Proteome of undifferentiated human HL-60 clone 15 promyelocytic leukemia cells [1-287 of 4592]

HL-60 clone 15 is a subline of the HL-60 human promyelocytic leukemia line that, after long culture at slightly alkaline pH, can be pushed toward eosinophil-like cells by the histone deacetylase inhibitor sodium butyrate. Here the cells were kept in suspension culture without a differentiation stimulus, and whole-cell lysates were measured by label-free data-independent acquisition mass spectrometry.

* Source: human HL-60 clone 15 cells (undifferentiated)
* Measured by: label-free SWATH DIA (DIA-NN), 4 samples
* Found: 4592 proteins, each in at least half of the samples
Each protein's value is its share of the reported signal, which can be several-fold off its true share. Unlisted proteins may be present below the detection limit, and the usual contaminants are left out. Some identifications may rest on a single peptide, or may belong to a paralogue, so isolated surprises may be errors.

gene_name	accession	share (%)	found_in
H2BC12/H2BC12L/H2BC5/…	O60814	2.8	4/4
H4C1	P62805	2.6	4/4
MPO	P05164	2.3	4/4
H3C1/H3-3A/H3-4/…	P68431	2	4/4
S100A8	P05109	1.7	4/4
H1-4/H1-3/H1-2	P10412	1.5	4/4
MIF	P14174	1.4	4/4
H2AC21	Q8IUE6	1.3	4/4
GAPDH	P04406	1.2	4/4
DEFA3	P59666	1.1	4/4
RPS27A	P62979	1.1	4/4
ENO1	P06733	1.1	4/4
H1-5	P16401	0.98	4/4
LYZ	P61626	0.86	4/4
CALR	P27797	0.76	4/4
PPIA	P62937	0.74	4/4
ACTG1/ACTA1	P63261	0.72	4/4
YWHAQ/YWHAB/SFN/…	P27348	0.71	4/4
ALDOA	P04075	0.62	4/4
POTEF/ACTG1/ACTA1	A5A3E0	0.6	4/4
H2AC4/H2AZ1/H2AC20/…	P04908	0.56	4/4
P4HB	P07237	0.54	4/4
HSP90AA1/HSP90AB1	P07900	0.5	4/4
S100A9	P06702	0.48	4/4
HSP90AB1	P08238	0.47	4/4
LCP1	P13796	0.46	4/4
ARHGDIB	P52566	0.44	4/4
GPI	P06744	0.43	4/4
LDHA	P00338	0.42	4/4
H2BC20P/H2BC19P/H2BC26	Q6DN03	0.42	4/4
TUBB/TUBB4B	P07437	0.42	4/4
NPM1	P06748	0.41	4/4
PKM	P14618	0.4	4/4
TPI1	P60174	0.38	4/4
HSPA8	P11142	0.36	4/4
ALDOC	P09972	0.35	4/4
PRG2	P13727	0.34	4/4
EEF1A1	P68104	0.34	4/4
HSPD1	P10809	0.33	4/4
PPIB	P23284	0.31	4/4
HNRNPC	P07910	0.3	4/4
HSPA5	P11021	0.29	4/4
NME1/NME2	P15531	0.28	4/4
MDH2	P40926	0.28	4/4
CFL1	P23528	0.27	4/4
TKT	P29401	0.27	4/4
PTMA	P06454	0.27	4/4
RAB13/RAB15/RAB8A/…	P51153	0.26	4/4
HSPE1	P61604	0.26	4/4
TXN	P10599	0.26	4/4
RAC2/RAC3/RAC1	P15153	0.24	4/4
CALM1/CALM2/CALM3	P0DP23	0.24	4/4
TAGLN2	P37802	0.23	4/4
TUBA1C	Q9BQE3	0.23	4/4
PFN1	P07737	0.22	4/4
PGAM1	P18669	0.22	4/4
PGK1	P00558	0.21	4/4
RPL27A	P46776	0.21	4/4
ATP5F1A	P25705	0.21	4/4
EZR/MSN/RDX	P15311	0.21	4/4
CTSG	P08311	0.21	4/4
GNA13	Q14344	0.21	4/4
RAN	P62826	0.2	4/4
ATP5F1B	P06576	0.2	4/4
TUBA4A/TUBA1C/TUBA8	P68366	0.2	4/4
STMN1	P16949	0.19	4/4
RPLP2	P05387	0.19	4/4
EIF4A1/EIF4A2	P60842	0.19	4/4
RPS25	P62851	0.19	4/4
MDH1	P40925	0.19	4/4
LDHB	P07195	0.19	4/4
MSN	P26038	0.18	4/4
RPS9	P46781	0.18	4/4
TALDO1	P37837	0.18	4/4
PDIA3	P30101	0.18	4/4
HBA1	P69905	0.17	4/4
PRTN3	P24158	0.17	4/4
ELANE	P08246	0.17	4/4
S100A11	P31949	0.17	4/4
HNRNPK	P61978	0.17	4/4
CORO1A	P31146	0.16	4/4
RPS18	P62269	0.16	4/4
NCL	P19338	0.16	4/4
EEF2	P13639	0.16	4/4
HSP90B1	P14625	0.16	4/4
RAB15	P59190	0.15	4/4
RPS16	P62249	0.15	4/4
RPLP1	P05386	0.15	3/4
CANX	P27824	0.15	4/4
SNRPD3	P62318	0.15	4/4
CAT	P04040	0.15	4/4
HNRNPU	Q00839	0.14	4/4
PRDX3	P30048	0.14	4/4
PRDX1	Q06830	0.14	4/4
ARPC4	P59998	0.14	4/4
HNRNPM	P52272	0.14	4/4
RPS3	P23396	0.14	4/4
VTN	P04004	0.14	4/4
DDX39A/DDX39B	O00148	0.14	4/4
RPL13	P26373	0.14	4/4
SLC25A5/SLC25A6	P05141	0.14	4/4
RPL35	P42766	0.14	4/4
LAMP1	P11279	0.13	4/4
CAP1	Q01518	0.13	4/4
YWHAZ	P63104	0.13	4/4
RAP1B/RAP1A	P61224	0.13	4/4
PRDX6	P30041	0.13	4/4
SERPINB10	P48595	0.13	4/4
HMGB1	P09429	0.13	4/4
YWHAB	P31946	0.13	4/4
APEX1	P27695	0.13	4/4
RACK1	P63244	0.13	4/4
PTGES3	Q15185	0.13	4/4
RPS14	P62263	0.13	4/4
ERP29	P30040	0.13	4/4
STMN2	Q93045	0.12	4/4
PRDX2/PRDX1	P32119	0.12	4/4
RPS15A	P62244	0.12	4/4
TRAP1	Q12931	0.12	4/4
H2AZ1/H2AZ2	P0C0S5	0.12	4/4
PTK2	Q05397	0.12	3/4
PEBP1	P30086	0.12	4/4
SLC25A3	Q00325	0.12	4/4
RPL4	P36578	0.12	4/4
RHOC/RHOA	P08134	0.12	4/4
MYL6B/MYL6	P14649	0.12	4/4
TPM3	P06753	0.12	4/4
AK2	P54819	0.12	4/4
SYNCRIP	O60506	0.12	4/4
HNRNPA2B1	P22626	0.11	4/4
EEF1G	P26641	0.11	4/4
LMNA/LMNB1/LMNB2	P02545	0.11	4/4
PCNA	P12004	0.11	4/4
RPL7	P18124	0.11	4/4
ACTR2	P61160	0.11	4/4
TFRC	P02786	0.11	4/4
RAB5A/RAB5C/RAB5B	P20339	0.11	4/4
RPS3A	P61247	0.11	4/4
HNRNPD	Q14103	0.11	4/4
CLIC1	O00299	0.11	4/4
RNF213	Q63HN8	0.11	4/4
ALOX5AP	P20292	0.11	4/4
AP1G1	O43747	0.11	4/4
LAMP2	P13473	0.11	4/4
RPS5	P46782	0.11	4/4
RPL6	Q02878	0.11	4/4
ARPC2	O15144	0.11	4/4
RAB7A	P51149	0.11	4/4
CAPZA2/CAPZA1	P47755	0.1	4/4
SRSF4/SRSF5/SRSF6	Q08170	0.1	4/4
ARPC3	O15145	0.1	4/4
PNP	P00491	0.1	4/4
PDIA6	Q15084	0.1	4/4
SUB1	P53999	0.1	4/4
RPS28	P62857	0.1	4/4
RPL11	P62913	0.1	4/4
RPL26L1	Q9UNX3	0.1	4/4
WDR1	O75083	0.1	4/4
ARF4/ARF1/ARF5	P18085	0.1	4/4
MYL12B/MYL9	O14950	0.1	4/4
PRDX5	P30044	0.1	4/4
RPS8	P62241	0.098	4/4
IMPDH2	P12268	0.098	4/4
RPS20	P60866	0.098	4/4
RPS21	P63220	0.098	4/4
DDX3X/DDX5/DDX17	O00571	0.098	4/4
MNDA	P41218	0.097	4/4
RPL30	P62888	0.097	4/4
ANP32B	Q92688	0.097	4/4
ARHGDIA	P52565	0.097	4/4
RPS13	P62277	0.097	4/4
ANXA5	P08758	0.096	4/4
YWHAG	P61981	0.095	4/4
UBE2N	P61088	0.095	4/4
RPL12	P30050	0.095	4/4
RPN1	P04843	0.095	4/4
HMGB2	P26583	0.095	4/4
HNRNPA1	P09651	0.094	4/4
SNRPD2	P62316	0.094	4/4
GANAB	Q14697	0.093	4/4
SNU13	P55769	0.093	4/4
PA2G4	Q9UQ80	0.092	4/4
VAMP8	Q9BV40	0.091	4/4
TPM1	P09493	0.09	4/4
ACTN4/ACTN1/ACTN2	O43707	0.09	4/4
DDOST	P39656	0.09	4/4
MYL6	P60660	0.09	4/4
ANXA1	P04083	0.089	4/4
BANF1	O75531	0.089	4/4
PGD	P52209	0.088	4/4
HNRNPR/SYNCRIP	O43390	0.088	4/4
ARPC5	O15511	0.088	4/4
RPL10A	P62906	0.087	4/4
RPS4X	P62701	0.087	4/4
ANP32A	P39687	0.087	4/4
ACTR3	P61158	0.086	4/4
GSTO1	P78417	0.086	4/4
C1QBP	Q07021	0.086	4/4
PARK7	Q99497	0.085	4/4
RPS2	P15880	0.085	4/4
RPL22	P35268	0.084	4/4
PSAP	P07602	0.083	4/4
PHGDH	O43175	0.083	4/4
RPS10	P46783	0.083	4/4
HSP90AA4P	Q58FG1	0.083	4/4
GSTP1	P09211	0.083	4/4
RPL7A	P62424	0.082	4/4
RPL15	P61313	0.081	4/4
MGST1	P10620	0.081	4/4
TCP1	P17987	0.081	4/4
VAT1	Q99536	0.08	4/4
MYH9	P35579	0.08	4/4
RPS19	P39019	0.08	4/4
RPS12	P25398	0.079	4/4
ATP5F1C	P36542	0.079	4/4
SNRPE	P62304	0.079	4/4
PHB1	P35232	0.078	4/4
CCT8	P50990	0.078	4/4
PRKCSH	P14314	0.078	4/4
RPL19	P84098	0.078	4/4
PABPC1/PABPC1L	P11940	0.077	4/4
RTN4	Q9NQC3	0.077	4/4
RPL17	P18621	0.077	4/4
PCBP1	Q15365	0.077	4/4
SRSF3	P84103	0.076	4/4
CCT4	P50991	0.076	4/4
CUTA	O60888	0.076	4/4
EIF4A3/EIF4A1/EIF4A2	P38919	0.075	4/4
RPL18	Q07020	0.075	4/4
PCBP3/PCBP1/PCBP2	P57721	0.075	4/4
SRSF2	Q01130	0.075	4/4
CCT3	P49368	0.075	4/4
ANXA6	P08133	0.074	4/4
HLA-B/HLA-H/HLA-A/…	P01889	0.073	4/4
RAB11B	Q15907	0.073	4/4
USP14	P54578	0.073	4/4
NONO	Q15233	0.073	4/4
ACLY	P53396	0.073	4/4
S100A4	P26447	0.072	4/4
SOD1	P00441	0.072	4/4
GSN	P06396	0.072	4/4
RPLP0	P05388	0.072	4/4
TMED9	Q9BVK6	0.071	4/4
RBBP4/RBBP7	Q09028	0.071	4/4
RPL24	P83731	0.07	4/4
RPL29	P47914	0.07	4/4
HSPA9	P38646	0.07	4/4
CCT6A	P40227	0.07	4/4
BSG	P35613	0.069	4/4
RPN2	P04844	0.069	4/4
AHCY	P23526	0.069	4/4
RPS7	P62081	0.069	4/4
FLNA	P21333	0.068	4/4
SSR1	P43307	0.068	4/4
S100P	P25815	0.067	4/4
SRP14	P37108	0.067	4/4
CTSD	P07339	0.067	4/4
RPS6	P62753	0.067	4/4
NME2	P22392	0.067	4/4
SRSF1	Q07955	0.066	4/4
SSBP1	Q04837	0.066	4/4
RPL34	P49207	0.066	4/4
FEN1	P39748	0.066	4/4
GNAI2	P04899	0.065	4/4
COTL1	Q14019	0.065	4/4
FKBP1A	P62942	0.065	4/4
OSTC	Q9NRP0	0.065	4/4
MCM7	P33993	0.064	4/4
PTBP1	P26599	0.064	4/4
SPN	P16150	0.064	4/4
LGALS1	P09382	0.064	4/4
FABP5	Q01469	0.063	4/4
CLTC	Q00610	0.062	4/4
KPNB1	Q14974	0.062	4/4
RPL38	P63173	0.062	4/4
HSD17B12	Q53GQ0	0.062	4/4
TRIM28	Q13263	0.061	4/4
TUFM	P49411	0.061	4/4
SND1	Q7KZF4	0.061	4/4
CAPZB	P47756	0.061	4/4
CD63	P08962	0.06	4/4
ARL8B	Q9NVJ2	0.06	4/4
S100A6	P06703	0.06	4/4
CCT2	P78371	0.06	4/4
PSMA7	O14818	0.059	4/4
LMNB1	P20700	0.059	4/4
XRCC5	P13010	0.059	4/4

Besides histones and glycolytic enzymes, the most abundant proteins include azurophil granule contents such as myeloperoxidase, neutrophil defensin 3 and lysozyme, which fits a promyelocyte stage. The eosinophil granule protein PRG2 (major basic protein) is already detectable in these undifferentiated cells.